## PARG (Poly(ADP-ribose) glycohydrolase), Gallus gallus

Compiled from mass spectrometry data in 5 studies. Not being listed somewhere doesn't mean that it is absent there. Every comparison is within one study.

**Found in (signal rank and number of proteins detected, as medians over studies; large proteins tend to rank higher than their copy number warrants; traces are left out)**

• midbrain — #1400 of 5800 (1 study)
• chondrogenic micromass culture — #2300 of 5900 (1 study)
• bursa of Fabricius (Gallus gallus with Reticuloendotheliosis virus) — #2300 of 5600 (1 study)
• brain — #3500 of 6300 (1 study)
• DT40 cells — #4200 of 6100 (1 study)

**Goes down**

• day 15 vs day 1 of chondrogenic culture — chondrogenic micromass cultures from chicken embryonic limb bud chondroprogenitor cells — 1.5-fold (n=3)